## Zea mays LOC542718 Glyceraldehyde-3-phosphate dehydrogenase [B4FQW6]

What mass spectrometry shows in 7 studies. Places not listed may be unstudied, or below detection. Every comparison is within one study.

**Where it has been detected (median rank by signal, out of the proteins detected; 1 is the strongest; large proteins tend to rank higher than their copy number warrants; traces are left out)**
• callus [rank 2 of 1400 (1 study)]
• embryo [rank 6 of 1700 (1 study)]
• root (Zea mays with Herbaspirillum seropedicae) [rank 7 of 1000 (1 study)]
• root [rank 8 of 1000 (3 studies, 7 to 130)]
• leaf [rank 98 of 1500 (3 studies, 55 to 120)]
• leaf (Zea mays with Bipolaris maydis) [rank 280 of 680 (1 study)]

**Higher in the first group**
• callus induced from immature embryo (one month) vs immature embryo — callus induced in culture from immature zygotic embryos of maize Tuxpeño VS-535 vs immature zygotic embryos of maize Tuxpeño VS-535 — 1.6-fold (n=3)